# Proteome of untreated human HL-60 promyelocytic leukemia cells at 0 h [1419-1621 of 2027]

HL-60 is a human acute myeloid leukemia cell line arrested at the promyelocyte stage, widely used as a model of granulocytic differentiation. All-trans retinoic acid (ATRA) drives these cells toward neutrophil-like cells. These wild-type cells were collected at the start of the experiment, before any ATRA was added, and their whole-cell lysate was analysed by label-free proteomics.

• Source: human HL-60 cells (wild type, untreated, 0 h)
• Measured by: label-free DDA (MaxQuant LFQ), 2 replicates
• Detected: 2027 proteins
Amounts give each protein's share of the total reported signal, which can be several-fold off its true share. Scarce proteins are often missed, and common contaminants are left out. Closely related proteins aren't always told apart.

Ribosome maturation protein SBDS (SBDS) [Q9Y3A5]: 66 ppm; Diacylglycerol kinase zeta (DGKZ) [Q13574]: 66 ppm; Heat shock 70 kDa protein 1B (HSPA1B/HSPA1A) [P0DMV9]: 66 ppm; Transcriptional repressor p66-beta (GATAD2B) [Q8WXI9]: 66 ppm; Nectin-1 (NECTIN1) [Q15223]: 66 ppm; Extended synaptotagmin-2 (ESYT2) [A0FGR8]: 66 ppm; Peptidyl-prolyl cis-trans isomerase D (PPID) [Q08752]: 66 ppm; RNA-binding protein 28 (RBM28) [Q9NW13]: 65 ppm; Glyoxalase domain-containing protein 4 (GLOD4) [Q9HC38]: 65 ppm; Transmembrane 9 superfamily member 2 (TM9SF2) [Q99805]: 65 ppm; Synaptobrevin homolog YKT6 (YKT6) [O15498]: 65 ppm; Bystin (BYSL) [Q13895]: 65 ppm; General transcription factor 3C polypeptide 5 (GTF3C5) [Q9Y5Q8]: 65 ppm; Leucine-rich repeat-containing protein 40 (LRRC40) [Q9H9A6]: 65 ppm; 17S U2 SnRNP complex component HTATSF1 (HTATSF1) [O43719]: 65 ppm; ATP synthase F(0) complex subunit f, mitochondrial (ATP5MF) [P56134]: 65 ppm; Ragulator complex protein LAMTOR1 (LAMTOR1) [Q6IAA8]: 65 ppm; Glutamine--fructose-6-phosphate aminotransferase [isomerizing] 1 (GFPT1) [Q06210]: 65 ppm; Mitochondrial import receptor subunit TOM34 (TOMM34) [Q15785]: 64 ppm; Serine/threonine-protein phosphatase 6 regulatory subunit 1 (PPP6R1) [Q9UPN7]: 64 ppm; SWI/SNF-related matrix-associated actin-dependent regulator of chromatin subfamily D member 2 (SMARCD2) [Q92925]: 64 ppm; Zinc finger protein ubi-d4 (DPF2) [Q92785]: 64 ppm; ADP-ribosylation factor-like protein 1 (ARL1) [P40616]: 64 ppm.
Peptidyl-prolyl cis-trans isomerase-like 1 (PPIL1) [Q9Y3C6]: 64 ppm; Serine/threonine-protein phosphatase PGAM5, mitochondrial (PGAM5) [Q96HS1]: 64 ppm; Inactive C-alpha-formylglycine-generating enzyme 2 (SUMF2) [Q8NBJ7]: 64 ppm; CCAAT/enhancer-binding protein zeta (CEBPZ) [Q03701]: 64 ppm; PX domain-containing protein kinase-like protein (PXK) [Q7Z7A4]: 64 ppm; U3 small nucleolar RNA-interacting protein 2 (RRP9) [O43818]: 64 ppm; NADH dehydrogenase [ubiquinone] 1 alpha subcomplex subunit 2 (NDUFA2) [O43678]: 63 ppm; Tetratricopeptide repeat protein 1 (TTC1) [Q99614]: 63 ppm; Coiled-coil domain-containing protein 86 (CCDC86) [Q9H6F5]: 63 ppm; NADH dehydrogenase [ubiquinone] 1 alpha subcomplex subunit 8 (NDUFA8) [P51970]: 63 ppm; Inositol monophosphatase 1 (IMPA1) [P29218]: 63 ppm; Probable cytosolic iron-sulfur protein assembly protein CIAO1 (CIAO1) [O76071]: 62 ppm; Eukaryotic translation initiation factor 4B (EIF4B) [P23588]: 62 ppm; WD repeat-containing protein 46 (WDR46) [O15213]: 62 ppm; Polyadenylate-binding protein 4 (PABPC4) [Q13310]: 62 ppm; DNA polymerase delta subunit 3 (POLD3) [Q15054]: 62 ppm; BRO1 domain-containing protein BROX (BROX) [Q5VW32]: 62 ppm; DNA ligase 3 (LIG3) [P49916]: 62 ppm; Ribosomal protein uL30-like (RPL7L1) [Q6DKI1]: 62 ppm; Leukotriene A-4 hydrolase (LTA4H) [P09960]: 62 ppm; Ceramide synthase 2 (CERS2) [Q96G23]: 62 ppm; Cyclin-dependent kinase 2 (CDK2) [P24941]: 62 ppm; DnaJ homolog subfamily C member 7 (DNAJC7) [Q99615]: 62 ppm.
Superoxide dismutase [Mn], mitochondrial (SOD2) [P04179]: 62 ppm; RNA polymerase II-associated protein 3 (RPAP3) [Q9H6T3]: 62 ppm; Glutaminase kidney isoform, mitochondrial (GLS) [O94925]: 61 ppm; Thioredoxin reductase 1, cytoplasmic (TXNRD1) [Q16881]: 61 ppm; Large ribosomal subunit protein uL4m (MRPL4) [Q9BYD3]: 61 ppm; Serine/threonine-protein phosphatase 2A activator (PTPA) [Q15257]: 61 ppm; B-cell receptor-associated protein 31 (BCAP31) [P51572]: 61 ppm; Dihydrofolate reductase (DHFR) [P00374]: 61 ppm; Nucleolar complex protein 3 homolog (NOC3L) [Q8WTT2]: 61 ppm; GRAM domain-containing protein 4 (GRAMD4) [Q6IC98]: 61 ppm; Vacuolar-sorting protein SNF8 (SNF8) [Q96H20]: 61 ppm; Nuclear pore complex protein Nup88 (NUP88) [Q99567]: 61 ppm; Disintegrin and metalloproteinase domain-containing protein 10 (ADAM10) [O14672]: 61 ppm; Pseudouridylate synthase 7 homolog (PUS7) [Q96PZ0]: 61 ppm; Protein cholesin (CHLSN) [Q9BRJ6]: 60 ppm; DCC-interacting protein 13-alpha (APPL1) [Q9UKG1]: 60 ppm; Golgi resident protein GCP60 (ACBD3) [Q9H3P7]: 60 ppm; Membrane protein MLC1 (MLC1) [Q15049]: 60 ppm; PITH domain-containing protein 1 (PITHD1) [Q9GZP4]: 60 ppm; GTP:AMP phosphotransferase AK3, mitochondrial (AK3) [Q9UIJ7]: 60 ppm; U3 small nucleolar RNA-associated protein 6 homolog (UTP6) [Q9NYH9]: 60 ppm, seen in 1 of 2; RNA-binding protein NOB1 (NOB1) [Q9ULX3]: 60 ppm; Intercellular adhesion molecule 3 (ICAM3) [P32942]: 60 ppm.
Large neutral amino acids transporter small subunit 1 (SLC7A5) [Q01650]: 60 ppm; AP-1 complex subunit gamma-1 (AP1G1) [O43747]: 59 ppm; cAMP-dependent protein kinase catalytic subunit alpha (PRKACA/PRKACB) [P17612]: 59 ppm; Metastasis-associated protein MTA1 (MTA1) [Q13330]: 59 ppm; Lysine-specific histone demethylase 1A (KDM1A) [O60341]: 59 ppm; Lipid droplet-regulating VLDL assembly factor AUP1 (AUP1) [Q9Y679]: 59 ppm; Torsin-1A (TOR1A) [O14656]: 59 ppm; Signal peptidase complex subunit 3 (SPCS3) [P61009]: 59 ppm; RNA polymerase II subunit A C-terminal domain phosphatase (CTDP1) [Q9Y5B0]: 59 ppm; CD59 glycoprotein (CD59) [P13987]: 59 ppm; Rho guanine nucleotide exchange factor 18 (ARHGEF18) [Q6ZSZ5]: 59 ppm; Chromodomain-helicase-DNA-binding protein 1-like (CHD1L) [Q86WJ1]: 59 ppm; Adenylate kinase 4, mitochondrial (AK4) [P27144]: 58 ppm, seen in 1 of 2; ATP-dependent 6-phosphofructokinase, muscle type (PFKM) [P08237]: 58 ppm; Deoxycytidine kinase (DCK) [P27707]: 58 ppm; NPC intracellular cholesterol transporter 2 (NPC2) [P61916]: 58 ppm; Cullin-1 (CUL1) [Q13616]: 58 ppm; HBS1-like protein (HBS1L) [Q9Y450]: 58 ppm; SLAM family member 5 (CD84) [Q9UIB8]: 58 ppm; Translation initiation factor eIF2B subunit delta (EIF2B4) [Q9UI10]: 58 ppm; NADH dehydrogenase [ubiquinone] iron-sulfur protein 4, mitochondrial (NDUFS4) [O43181]: 58 ppm; Protein PRRC2A (PRRC2A) [P48634]: 58 ppm; Sorcin (SRI) [P30626]: 58 ppm.
REST corepressor 1 (RCOR1) [Q9UKL0]: 58 ppm; Exosome complex component 10 (EXOSC10) [Q01780]: 58 ppm; ATP-dependent RNA helicase DDX54 (DDX54) [Q8TDD1]: 58 ppm; Poly(A)-specific ribonuclease PARN (PARN) [O95453]: 57 ppm; Guanine nucleotide-binding protein G(s) subunit alpha isoforms short (GNAS) [P63092]: 57 ppm; Nuclear pore complex protein Nup107 (NUP107) [P57740]: 57 ppm; PHD finger-like domain-containing protein 5A (PHF5A) [Q7RTV0]: 57 ppm; ADP-dependent glucokinase (ADPGK) [Q9BRR6]: 57 ppm; NADH dehydrogenase [ubiquinone] 1 beta subcomplex subunit 1 (NDUFB1) [O75438]: 57 ppm; Polyglutamine-binding protein 1 (PQBP1) [O60828]: 57 ppm; Integrin beta-1 (ITGB1) [P05556]: 57 ppm; Histone deacetylase 2 (HDAC2) [Q92769]: 56 ppm; PSME3-interacting protein (PSME3IP1) [Q9GZU8]: 56 ppm; Phosphatidylinositol-3-phosphatase SAC1 (SACM1L) [Q9NTJ5]: 56 ppm; NADH dehydrogenase [ubiquinone] iron-sulfur protein 8, mitochondrial (NDUFS8) [O00217]: 56 ppm; Glutaredoxin-related protein 5, mitochondrial (GLRX5) [Q86SX6]: 56 ppm; ADP-ribosylation factor GTPase-activating protein 2 (ARFGAP2) [Q8N6H7]: 56 ppm; CUGBP Elav-like family member 2 (CELF2) [O95319]: 56 ppm; Sortilin-related receptor (SORL1) [Q92673]: 56 ppm; MMS19 nucleotide excision repair protein homolog (MMS19) [Q96T76]: 56 ppm, seen in 1 of 2; COP9 signalosome complex subunit 2 (COPS2) [P61201]: 56 ppm; Hsp70-binding protein 1 (HSPBP1) [Q9NZL4]: 56 ppm; Importin subunit alpha-4 (KPNA3) [O00505]: 56 ppm.
THUMP domain-containing protein 1 (THUMPD1) [Q9NXG2]: 56 ppm, seen in 1 of 2; Inactive glutathione hydrolase 2 (GGT2P/GGT3P/GGT1) [P36268]: 56 ppm; 3'(2'),5'-bisphosphate nucleotidase 1 (BPNT1) [O95861]: 56 ppm; Negative elongation factor A (NELFA) [Q9H3P2]: 56 ppm; U4/U6 small nuclear ribonucleoprotein Prp31 (PRPF31) [Q8WWY3]: 56 ppm; Retinoblastoma-associated protein (RB1) [P06400]: 56 ppm; Cytosolic purine 5'-nucleotidase (NT5C2) [P49902]: 56 ppm; STE20/SPS1-related proline-alanine-rich protein kinase (STK39) [Q9UEW8]: 55 ppm; Protein canopy homolog 3 (CNPY3) [Q9BT09]: 55 ppm; Serine/threonine-protein phosphatase 6 regulatory subunit 3 (PPP6R3) [Q5H9R7]: 55 ppm; Annexin A4 (ANXA4) [P09525]: 55 ppm; Leucine-rich repeat flightless-interacting protein 1 (LRRFIP1) [Q32MZ4]: 55 ppm; Tubulin alpha-4A chain (TUBA4A) [P68366]: 55 ppm; Eukaryotic translation elongation factor 1 epsilon-1 (EEF1E1) [O43324]: 55 ppm; Prelamin-A/C (LMNA) [P02545]: 55 ppm; MYG1 exonuclease (MYG1) [Q9HB07]: 54 ppm; Charged multivesicular body protein 2a (CHMP2A) [O43633]: 54 ppm; Thioredoxin domain-containing protein 12 (TXNDC12) [O95881]: 54 ppm, seen in 1 of 2; WW domain-binding protein 11 (WBP11) [Q9Y2W2]: 54 ppm; Gamma-interferon-inducible protein 16 (IFI16) [Q16666]: 54 ppm, seen in 1 of 2; Ribosome biogenesis protein BMS1 homolog (BMS1) [Q14692]: 54 ppm; Zinc finger CCCH domain-containing protein 11A (ZC3H11A) [O75152]: 54 ppm; Cystatin-F (CST7) [O76096]: 54 ppm.
Proteasome maturation protein (POMP) [Q9Y244]: 54 ppm; NADH dehydrogenase [ubiquinone] 1 beta subcomplex subunit 11, mitochondrial (NDUFB11) [Q9NX14]: 54 ppm, seen in 1 of 2; Rab-like protein 6 (RABL6) [Q3YEC7]: 54 ppm; Kinectin (KTN1) [Q86UP2]: 54 ppm; RNA-binding protein PNO1 (PNO1) [Q9NRX1]: 53 ppm, seen in 1 of 2; Protein FRG1 (FRG1) [Q14331]: 53 ppm; Alanyl-tRNA editing protein Aarsd1 (AARSD1) [Q9BTE6]: 53 ppm; Neudesin (NENF) [Q9UMX5]: 53 ppm; Band 4.1-like protein 3 (EPB41L3) [Q9Y2J2]: 53 ppm; CD166 antigen (ALCAM) [Q13740]: 53 ppm; Xaa-Pro aminopeptidase 1 (XPNPEP1) [Q9NQW7]: 53 ppm; Mitochondrial disaggregase (CLPB) [Q9H078]: 52 ppm; Sorting nexin-3 (SNX3) [O60493]: 52 ppm; Aldehyde dehydrogenase family 16 member A1 (ALDH16A1) [Q8IZ83]: 52 ppm; Protein LZIC (LZIC) [Q8WZA0]: 52 ppm; Mesencephalic astrocyte-derived neurotrophic factor (MANF) [P55145]: 52 ppm; WD repeat-containing protein 3 (WDR3) [Q9UNX4]: 52 ppm; Stromal membrane-associated protein 2 (SMAP2) [Q8WU79]: 52 ppm; Cytochrome b-c1 complex subunit 7 (UQCRB) [P14927]: 52 ppm; Syntenin-1 (SDCBP) [O00560]: 52 ppm; DNA-directed RNA polymerase II subunit RPB1 (POLR2A) [P24928]: 51 ppm; E3 ubiquitin-protein ligase CHIP (STUB1) [Q9UNE7]: 51 ppm; Serine/threonine-protein phosphatase 2A catalytic subunit alpha isoform (PPP2CA/PPP2CB) [P67775]: 51 ppm, seen in 1 of 2.
Chromatin accessibility complex protein 1 (CHRAC1) [Q9NRG0]: 51 ppm; Alpha-adducin (ADD1) [P35611]: 51 ppm; Calcium-regulated heat-stable protein 1 (CARHSP1) [Q9Y2V2]: 51 ppm, seen in 1 of 2; Transcription factor p65 (RELA) [Q04206]: 51 ppm; Cleavage and polyadenylation specificity factor subunit 2 (CPSF2) [Q9P2I0]: 51 ppm; NF-kappa-B-repressing factor (NKRF) [O15226]: 51 ppm; N-terminal Xaa-Pro-Lys N-methyltransferase 1 (NTMT1) [Q9BV86]: 51 ppm; GRB10-interacting GYF protein 2 (GIGYF2) [Q6Y7W6]: 51 ppm; Serine/threonine-protein kinase TAO3 (TAOK3) [Q9H2K8]: 51 ppm; Protein phosphatase methylesterase 1 (PPME1) [Q9Y570]: 51 ppm; Serine/threonine-protein phosphatase 4 catalytic subunit (PPP4C) [P60510]: 51 ppm; Ferrochelatase, mitochondrial (FECH) [P22830]: 51 ppm, seen in 1 of 2; Replication factor C subunit 4 (RFC4) [P35249]: 51 ppm; Ribose-phosphate pyrophosphokinase 2 (PRPS2) [P11908]: 51 ppm; Mitochondrial import inner membrane translocase subunit Tim17-B (TIMM17B) [O60830]: 51 ppm; MOB kinase activator 1B (MOB1B/MOB1A) [Q7L9L4]: 50 ppm; Non-histone chromosomal protein HMG-14 (HMGN1) [P05114]: 50 ppm; SAFB-like transcription modulator (SLTM) [Q9NWH9]: 50 ppm; Vasodilator-stimulated phosphoprotein (VASP) [P50552]: 50 ppm; tRNA (guanine(26)-N(2))-dimethyltransferase (TRMT1) [Q9NXH9]: 50 ppm, seen in 1 of 2; Nucleoporin SEH1 (SEH1L) [Q96EE3]: 50 ppm; RNA-binding protein 4 (RBM4) [Q9BWF3]: 50 ppm; Mitochondrial intermembrane space import and assembly protein 40 (CHCHD4) [Q8N4Q1]: 50 ppm.
Reticulocalbin-1 (RCN1) [Q15293]: 50 ppm; Methylated-DNA--protein-cysteine methyltransferase (MGMT) [P16455]: 50 ppm; Lipoprotein lipase (LPL) [P06858]: 50 ppm; Deoxynucleotidyltransferase terminal-interacting protein 2 (DNTTIP2) [Q5QJE6]: 49 ppm; Ribosomal protein S6 kinase alpha-3 (RPS6KA3) [P51812]: 49 ppm; E3 ubiquitin-protein ligase UHRF1 (UHRF1) [Q96T88]: 49 ppm; Rap1 GTPase-GDP dissociation stimulator 1 (RAP1GDS1) [P52306]: 49 ppm; Cleavage and polyadenylation specificity factor subunit 1 (CPSF1) [Q10570]: 49 ppm; Succinate--CoA ligase [ADP-forming] subunit beta, mitochondrial (SUCLA2) [Q9P2R7]: 49 ppm; Pre-mRNA 3'-end-processing factor FIP1 (FIP1L1) [Q6UN15]: 49 ppm; U3 small nucleolar RNA-associated protein 4 homolog (UTP4) [Q969X6]: 49 ppm; Nuclear pore complex protein Nup214 (NUP214) [P35658]: 48 ppm; Beta-catenin-like protein 1 (CTNNBL1) [Q8WYA6]: 48 ppm; Pre-mRNA-splicing factor SPF27 (BCAS2) [O75934]: 48 ppm; Signal recognition particle subunit SRP54 (SRP54) [P61011]: 48 ppm; Ubiquitin-fold modifier-conjugating enzyme 1 (UFC1) [Q9Y3C8]: 48 ppm; Protein Red (IK) [Q13123]: 48 ppm; 1-phosphatidylinositol 4,5-bisphosphate phosphodiesterase gamma-2 (PLCG2) [P16885]: 48 ppm; THO complex subunit 1 (THOC1) [Q96FV9]: 48 ppm.